## Liver metabolites of rats from a line bred for low running capacity

These samples are whole livers from rats of a line selectively bred for low intrinsic treadmill running endurance, which also have a shorter lifespan than a counterpart high-capacity line. The study examined how the liver, serum and heart exchange lipid fuels during aging. Small metabolites were profiled by gas chromatography–time-of-flight mass spectrometry after derivatization.

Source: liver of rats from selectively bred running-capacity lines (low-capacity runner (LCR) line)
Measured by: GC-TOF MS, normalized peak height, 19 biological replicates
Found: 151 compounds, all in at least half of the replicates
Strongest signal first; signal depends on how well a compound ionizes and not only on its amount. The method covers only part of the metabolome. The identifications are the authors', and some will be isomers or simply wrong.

compound	detected in
Pyroglutamic acid	19/19
Alanine	19/19
Lactic acid	19/19
Phosphate	19/19
Stearic acid	19/19
Urea	19/19
Glutamine	19/19
Cholesterol	19/19
Serine	19/19
Glycerol	19/19
Maltose	19/19
Aspartic acid	19/19
Glycine	19/19
Leucine	19/19
Glycerol 3-phosphate	19/19
Glutamic acid	19/19
Palmitic acid	19/19
Inosine	19/19
myo-Inositol	19/19
Isoleucine	19/19
Lysine	19/19
Tyrosine	19/19
Valine	19/19
Malic acid	19/19
Ornithine	19/19
Pyrophosphate	19/19
Nicotinamide	19/19
Dehydroascorbic acid	19/19
Fumaric acid	19/19
Ethanolamine	19/19
Threonine	19/19
Hypoxanthine	19/19
Phenylalanine	19/19
Glucose 1-phosphate	19/19
2,5-Dihydroxypyrazine	19/19
Proline	19/19
Glucose 6-phosphate	19/19
Taurine	19/19
Xanthine	19/19
Allantoic acid	19/19
3-Hydroxybutyric acid	19/19
Methionine	19/19
Tryptophan	19/19
2-Hydroxybutyric acid	19/19
Pelargonic acid	19/19
Maltotriose	19/19
Arachidonic acid	19/19
Ribose	19/19
Fructose 6-phosphate	19/19
AMP	19/19
beta-Alanine	19/19
Xylitol	19/19
MG 18:1	13/19
1,5-Anhydroglucitol	19/19
Benzoic acid	19/19
Methionine sulfoxide	19/19
Creatinine	19/19
Phosphoethanolamine	19/19
Adenosine	19/19
6-Phosphogluconic acid	19/19
2-Aminobutyric acid	19/19
Uridine	19/19
Fructose	19/19
UDP-glucuronic acid	19/19
Aminomalonic acid	19/19
alpha-Tocopherol	19/19
Lauric acid	19/19
Asparagine	19/19
Glutathione	19/19
Inositol 4-phosphate	19/19
Cystine	19/19
Cysteine	19/19
2-Ketoisocaproic acid	19/19
Heptadecanoic acid	19/19
Linoleic acid	19/19
Arachidic acid	19/19
UDP-N-acetylglucosamine	19/19
Citrulline	19/19
Lactamide or Xylulose or Isocitric acid	19/19
Glycerol 2-phosphate	19/19
Ribitol	19/19
Adenine	13/19
beta-Sitosterol	19/19
Lyxitol	19/19
Citric acid	19/19
Phosphoenolpyruvic acid	19/19
Myristic acid	19/19
Succinic acid	19/19
Uracil	19/19
1-Kestose	13/19
Arabitol	19/19
Threonic acid	19/19
Glyceric acid	19/19
3-Phosphoglyceric acid	19/19
Ribulose 5-phosphate	19/19
Uric acid	19/19
Oleic acid	19/19
Palmitoleic acid	19/19
CMP	13/19
Thymidine	19/19
Adipic acid	19/19
Parabanic acid	19/19
Levoglucosan	19/19
Pseudouridine	19/19
Ribonic acid	19/19
Guanosine	19/19
Hydroxycarbamic acid	19/19
2-Hydroxyvaleric acid	13/19
Xanthosine	19/19
Isothreonic acid	19/19
Ribose 5-phosphate	19/19
Fructose 1-phosphate	13/19
Quinic acid	19/19
4-Hydroxybutyric acid	19/19
Cytosine	19/19
Squalene	19/19
4-Aminobutyric acid	19/19
Pinitol	19/19
Pantothenic acid	19/19
MG 18:0	19/19
Capric acid	19/19
Erythritol	13/19
Sucrose	19/19
Galactonic acid	19/19
Hydroxyproline	19/19
Glycerol bisphosphate	13/19
Ascorbic acid	13/19
Oleamide	19/19
2-Oxoglutaric acid	19/19
Pipecolic acid	19/19
5-Aminovaleric acid	13/19
2-Aminoadipic acid	13/19
Caffeic acid	13/19
4-Hydroxybenzoic acid	19/19
Dodecanol	13/19
1,2,4-Benzenetriol	13/19
Indole-3-propionic acid	19/19
2-Deoxytetronic acid	13/19
Glutaric acid	19/19
Azelaic acid	13/19
Cholic acid	19/19
Erythrono-1,4-lactone	13/19
2-Hydroxyglutaric acid	19/19
Thymine	19/19
Sophorose	19/19
Galactose 6-phosphate	19/19
Indole-3-acetic acid	19/19
Indoxyl sulfate	19/19
Gentiobiose	13/19
Indole-3-lactic acid	19/19
Gondoic acid	19/19

Urea, alanine and glutamine are prominent, reflecting the liver's role in nitrogen disposal and gluconeogenesis from amino acids. Pyroglutamic acid is partly an artefact of glutamine and glutamate cyclizing during derivatization.